# UPF0045 protein ECM15-like protein (CTHT_0024790), Chaetomium thermophilum

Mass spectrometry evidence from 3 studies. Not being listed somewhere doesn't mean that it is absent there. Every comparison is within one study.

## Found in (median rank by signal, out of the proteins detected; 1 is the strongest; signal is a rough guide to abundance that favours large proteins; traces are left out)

  cultured cells; no. 1700 of 5000 (1 study)
  mycelium; no. 2500 of 3700 (1 study)

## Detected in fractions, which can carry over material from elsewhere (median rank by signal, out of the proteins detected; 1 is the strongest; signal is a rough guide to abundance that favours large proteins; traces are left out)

  cultured cells, high-molecular-weight SEC fractions; no. 560 of 3000 (1 study)